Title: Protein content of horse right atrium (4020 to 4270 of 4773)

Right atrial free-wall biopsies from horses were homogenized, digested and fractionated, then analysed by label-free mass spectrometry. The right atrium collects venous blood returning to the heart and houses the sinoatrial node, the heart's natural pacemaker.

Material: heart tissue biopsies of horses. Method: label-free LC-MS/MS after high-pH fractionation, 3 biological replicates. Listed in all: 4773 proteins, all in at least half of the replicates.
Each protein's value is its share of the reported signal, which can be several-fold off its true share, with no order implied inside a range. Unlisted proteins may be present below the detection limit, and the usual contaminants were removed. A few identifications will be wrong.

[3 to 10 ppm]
* ABCB6 (ATP-binding cassette, sub-family B (MDR/TAP), member 6)
* ABI2 (abl-interactor 2)
* ACAD11 (acyl-CoA dehydrogenase family, member 11)
* ACOT8 (acyl-CoA thioesterase 8)
* ACTR3B (Uncharacterized protein)
* ADGRL2 (latrophilin-2 precursor)
* AGAP3 (ArfGAP with GTPase domain, ankyrin repeat and PH domain 3)
* AGFG2 (ArfGAP with FG repeats 2)
* ALS2 (amyotrophic lateral sclerosis 2 (juvenile))
* AMPD3 (adenosine monophosphate deaminase 3)
* ANXA8L1 (Annexin)
* AP4M1 (adaptor-related protein complex 4, mu 1 subunit)
* ARFGEF2 (ADP-ribosylation factor guanine nucleotide-exchange factor 2 (brefeldin A-inhibited))
* ARL6 (ADP-ribosylation factor-like 6)
* ARL6IP1 (ADP-ribosylation factor-like protein 6-interacting protein 1-like protein)
* ARMCX2 (armadillo repeat containing, X-linked 2)
* ASB2 (ankyrin repeat and SOCS box containing 2)
* ATL1 (atlastin GTPase 1)
* BAG1 (BCL2-associated athanogene)
* BORCS5 (loss of heterozygosity, 12, chromosomal region 1)
* C10orf76 (chromosome 10 open reading frame 76)
* C11orf54 (chromosome 11 open reading frame 54)
* C12orf10 (chromosome 12 open reading frame 10)
* C18orf25 (chromosome 18 open reading frame 25)
* C1R (complement component 1, r subcomponent)
* C2CD2 (C2 calcium-dependent domain containing 2)
* C6 (complement component 6)
* CAPN7 (calpain 7)
* CDC42EP1 (CDC42 effector protein (Rho GTPase binding) 1)
* CDK16 (cyclin-dependent kinase 16)
* CDK5RAP1 (CDK5 regulatory subunit associated protein 1)
* CDKN1B (cyclin-dependent kinase inhibitor 1B (p27, Kip1))
* CERS4 (ceramide synthase 4)
* CFAP20 (cilia and flagella associated protein 20)
* CLDN11 (claudin 11)
* CLIP2 (CAP-GLY domain containing linker protein 2)
* CMPK2 (cytidine monophosphate (UMP-CMP) kinase 2, mitochondrial)
* CNOT4 (CCR4-NOT transcription complex, subunit 4)
* COL4A3BP (collagen, type IV, alpha 3 (Goodpasture antigen) binding protein)
* COMMD6 (COMM domain containing 6)
* CORO6 (coronin 6)
* CRABP1 (cellular retinoic acid binding protein 1)
* CSTF1 (cleavage stimulation factor, 3 pre-RNA, subunit 1, 50kDa)
* CTCF (CCCTC-binding factor (zinc finger protein))
* CTNNBL1 (catenin, beta like 1)
* DAAM1 (dishevelled associated activator of morphogenesis 1)
* DCLK1 (doublecortin-like kinase 1)
* DDX20 (DEAD (Asp-Glu-Ala-Asp) box polypeptide 20)
* DMTN (dematin actin binding protein)
* DMXL1 (Dmx-like 1)
* DPH5 (diphthamide biosynthesis 5)
* DYRK1A (dual-specificity tyrosine-(Y)-phosphorylation regulated kinase 1A)
* ECATH-2 (Equus caballus myeloid cathelicidin 2 (ECATH-2), mRNA.)
* EEF1AKMT1 (N-6 adenine-specific DNA methyltransferase 2 (putative))
* ELMO2 (engulfment and cell motility 2)
* ELN (elastin)
* ELP3 (elongator acetyltransferase complex subunit 3)
* ENPP6 (ectonucleotide pyrophosphatase/phosphodiesterase 6)
* ENSECAG00000004121 (Uncharacterized protein)
* ENSECAG00000010563 (biogenesis of lysosomal organelles complex-1, subunit 5, muted)
* ENSECAG00000011687 (Uncharacterized protein)
* ENSECAG00000013600 (Uncharacterized protein)
* ENSECAG00000014887 (Uncharacterized protein)
* ENSECAG00000015895 (Uncharacterized protein)
* ENSECAG00000019130 (Uncharacterized protein)
* ERGIC2 (ERGIC and golgi 2)
* EXOSC1 (exosome component 1)
* EXOSC3 (exosome component 3)
* F3 (coagulation factor III (thromboplastin, tissue factor))
* FAM180B (family with sequence similarity 180, member B)
* FAM20B (family with sequence similarity 20, member B)
* FBXW10 (Uncharacterized protein)
* FCHO2 (FCH domain only 2)
* FCHSD2 (FCH and double SH3 domains 2)
* FKBP1B (FK506 binding protein 1B, 12.6 kDa)
* FMO3 (flavin containing monooxygenase 3)
* FRYL (FRY-like)
* FTO (fat mass and obesity associated)
* GAR1 (GAR1 ribonucleoprotein)
* GHITM (Growth hormone-inducible transmembrane protein-like protein)
* GID8 (GID complex subunit 8)
* GIMAP4 (GTPase, IMAP family member 4)
* GNG14 (Guanine nucleotide-binding protein subunit gamma)
* GOLGA1 (golgin A1)
* GPM6A (glycoprotein M6A)
* GPRC5B (G protein-coupled receptor, class C, group 5, member B)
* GTPBP1 (GTP binding protein 1)
* HTT (huntingtin)
* IK (WD repeat domain 55)
* IMMP1L (IMP1 inner mitochondrial membrane peptidase-like (S. cerevisiae))
* IMPACT (impact RWD domain protein)
* IPO4 (importin 4)
* ITGA3 (integrin, alpha 3 (antigen CD49C, alpha 3 subunit of VLA-3 receptor))
* ITPR1 (inositol 1,4,5-trisphosphate receptor, type 1)
* ITPRIP (inositol 1,4,5-trisphosphate receptor interacting protein)
* KIAA1109
* KIF3A (kinesin family member 3A)
* LARP4B (La ribonucleoprotein domain family, member 4B)
* LDAH (chromosome 2 open reading frame 43)
* LIPT2 (lipoyl(octanoyl) transferase 2 (putative))
* LLGL1 (lethal giant larvae homolog 1 (Drosophila))
* MAP4K4 (mitogen-activated protein kinase kinase kinase kinase 4)
* MAST2 (microtubule associated serine/threonine kinase 2)
* MCRIP1 (family with sequence similarity 195, member B)
* MFAP5 (microfibrillar associated protein 5)
* MICAL3 (Uncharacterized protein)
* MKL2 (MKL/myocardin-like 2)
* MPP5 (membrane protein, palmitoylated 5 (MAGUK p55 subfamily member 5))
* MTMR9 (myotubularin related protein 9)
* MTSS1 (metastasis suppressor 1)
* MTSS1L (metastasis suppressor 1-like)
* MTUS2 (microtubule associated tumor suppressor candidate 2)
* N4BP1 (NEDD4 binding protein 1)
* NADSYN1 (NAD synthetase 1)
* NCOA2 (nuclear receptor coactivator 2)
* NCOA5 (nuclear receptor coactivator 5)
* NECAP1 (NECAP endocytosis associated 1)
* NEDD4L (neural precursor cell expressed, developmentally down-regulated 4-like, E3 ubiquitin protein ligase)
* NGLY1 (N-glycanase 1)
* NHP2 (NHP2 ribonucleoprotein)
* NISCH (nischarin)
* NOLC1 (Uncharacterized protein)
* NT5C3B (5-nucleotidase, cytosolic IIIB)
* NUDT15 (nudix (nucleoside diphosphate linked moiety X)-type motif 15)
* NUMBL (numb homolog (Drosophila)-like)
* NUP35 (Nucleoporin NUP53)
* OSGEPL1 (O-sialoglycoprotein endopeptidase-like 1)
* OXNAD1 (oxidoreductase NAD-binding domain containing 1)
* PAPSS1 (3-phosphoadenosine 5-phosphosulfate synthase 1)
* PCDH1 (protocadherin 1)
* PDE1B (phosphodiesterase 1B, calmodulin-dependent)
* PDPK1 (3-phosphoinositide dependent protein kinase 1)
* PDZD2 (PDZ domain containing 2)
* PHGDH (phosphoglycerate dehydrogenase)
* PICK1 (protein interacting with PRKCA 1)
* PITPNM2 (phosphatidylinositol transfer protein, membrane-associated 2)
* PLRG1 (pleiotropic regulator 1)
* POLR2G (polymerase (RNA) II (DNA directed) polypeptide G)
* PON3 (paraoxonase 3)
* PPFIBP2 (PTPRF interacting protein, binding protein 2 (liprin beta 2))
* PPM1K (protein phosphatase, Mg2+/Mn2+ dependent, 1K)
* PYCARD (Uncharacterized protein)
* RAB28 (RAB28, member RAS oncogene family)
* RAB3D (RAB3D, member RAS oncogene family)
* RAF1 (Uncharacterized protein)
* RALGAPA1 (Ral GTPase activating protein, alpha subunit 1 (catalytic))
* RAPGEF1 (Rap guanine nucleotide exchange factor (GEF) 1)
* RAPGEF2 (Rap guanine nucleotide exchange factor (GEF) 2)
* RBM15 (RNA binding motif protein 15)
* RDH11 (retinol dehydrogenase 11 (all-trans/9-cis/11-cis))
* RIC8A (RIC8 guanine nucleotide exchange factor A)
* RING1 (ring finger protein 1)
* RIPK2 (receptor-interacting serine-threonine kinase 2)
* RNF181 (ring finger protein 181)
* RNPS1 (RNA binding protein S1, serine-rich domain)
* RUFY1 (RUN and FYVE domain containing 1)
* RWDD4 (RWD domain containing 4)
* RXRA (retinoid X receptor, alpha)
* SDC4 (syndecan 4)
* SF3B4 (splicing factor 3b, subunit 4, 49kDa)
* SHC1 (SHC (Src homology 2 domain containing) transforming protein 1)
* SIRPA (Uncharacterized protein)
* SLC27A4 (solute carrier family 27 (fatty acid transporter), member 4)
* SMC1A (structural maintenance of chromosomes 1A)
* SMCR8 (Smith-Magenis syndrome chromosome region, candidate 8)
* SMTNL2 (smoothelin-like 2)
* SNX15 (sorting nexin 15)
* SORBS3 (sorbin and SH3 domain containing 3)
* SPARCL1 (SPARC-like 1 (hevin))
* SPATS2L (spermatogenesis associated, serine-rich 2-like)
* ST3GAL6 (ST3 beta-galactoside alpha-2,3-sialyltransferase 6)
* STAB1 (stabilin 1)
* TAP1 (transporter 1, ATP-binding cassette, sub-family B (MDR/TAP))
* TAP2 (Uncharacterized protein)
* TAPT1 (transmembrane anterior posterior transformation 1)
* TBC1D23 (TBC1 domain family, member 23)
* TCOF1 (Treacher Collins-Franceschetti syndrome 1)
* TDP2 (tyrosyl-DNA phosphodiesterase 2)
* TEX2 (testis expressed 2)
* TGOLN2 (trans-golgi network protein 2)
* THAP4 (THAP domain containing 4)
* TIMP2 (TIMP metallopeptidase inhibitor 2)
* TMEM106B (transmembrane protein 106B)
* TMEM159 (transmembrane protein 159)
* TMEM199 (transmembrane protein 199)
* TMEM55B (transmembrane protein 55B)
* TRAPPC13 (trafficking protein particle complex 13)
* TRDN (triadin)
* TRIM3 (tripartite motif containing 3)
* TSC2 (tuberous sclerosis 2)
* TWF1 (twinfilin actin-binding protein 1)
* U2AF1L4 (Uncharacterized protein)
* URM1 (ubiquitin related modifier 1)
* USP11 (ubiquitin specific peptidase 11)
* USP25 (ubiquitin specific peptidase 25)
* VAMP5 (vesicle-associated membrane protein 5)
* VAMP7 (vesicle-associated membrane protein 7)
* VEZT (vezatin, adherens junctions transmembrane protein)
* VIPAS39 (VPS33B interacting protein, apical-basolateral polarity regulator, spe-39 homolog)
* VPS50 (coiled-coil domain containing 132)
* WDR47 (WD repeat domain 47)
* WDR7 (WD repeat domain 7)
* WWP1 (WW domain containing E3 ubiquitin protein ligase 1)
* YIF1B (Yip1 interacting factor homolog B (S. cerevisiae))
* YOD1 (YOD1 deubiquitinase)
* ZC3H18 (zinc finger CCCH-type containing 18)
* ZC3HAV1 (zinc finger CCCH-type, antiviral 1)
* ZMAT2 (zinc finger, matrin-type 2)

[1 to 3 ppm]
* C10orf35 (chromosome 10 open reading frame 35)
* C18orf8 (chromosome 18 open reading frame 8)
* CBX5 (Chromobox protein-like protein 5-like protein)
* DHPS (deoxyhypusine synthase)
* DIAPH2 (diaphanous-related formin 2)
* DYNLRB2 (dynein, light chain, roadblock-type 2)
* EFR3B (EFR3 homolog B (S. cerevisiae))
* ERO1B (ERO1-like beta (S. cerevisiae))
* EXOC6 (exocyst complex component 6)
* FKBP7 (FK506 binding protein 7)
* FSD1L (fibronectin type III and SPRY domain containing 1-like)
* FSTL1 (follistatin-like 1)
* GPN1 (GPN-loop GTPase 1)
* GRIPAP1 (GRIP1 associated protein 1)
* HDAC1 (histone deacetylase 1)
* IDI1 (isopentenyl-diphosphate delta isomerase 1)
* KDM1A (lysine (K)-specific demethylase 1A)
* KHDRBS3 (KH domain containing, RNA binding, signal transduction associated 3)
* LYSMD1 (LysM, putative peptidoglycan-binding, domain containing 1)
* MRPL34 (mitochondrial ribosomal protein L34)
* MRPS18C (mitochondrial ribosomal protein S18C)
* NFYC (nuclear transcription factor Y, gamma)
* NOP10 (H/ACA ribonucleoprotein complex subunit-like protein)
* OXLD1 (oxidoreductase-like domain containing 1)
* P3H1 (leucine proline-enriched proteoglycan (leprecan) 1)
* PAK4 (p21 protein (Cdc42/Rac)-activated kinase 4)
* PDE6D (phosphodiesterase 6D, cGMP-specific, rod, delta)
* RBM22 (RNA binding motif protein 22)
* RBM24 (RNA binding motif protein 24)
* RCC1 (regulator of chromosome condensation 1)
* RNF146 (ring finger protein 146)
* RNF207 (ring finger protein 207)
* RPA3 (replication protein A3, 14kDa)
* SEH1L (SEH1-like (S. cerevisiae))
* SFXN1 (sideroflexin 1)
* TCP11L1 (t-complex 11, testis-specific-like 1)
* THBS3 (thrombospondin 3)
* TRAPPC1 (trafficking protein particle complex 1)
* TRIM63 (tripartite motif containing 63, E3 ubiquitin protein ligase)
* TRMU (tRNA 5-methylaminomethyl-2-thiouridylate methyltransferase)
* UBE2Q1 (ubiquitin-conjugating enzyme E2Q family member 1)
* UBL7 (ubiquitin-like 7)
* XRCC1 (X-ray repair complementing defective repair in Chinese hamster cells 1)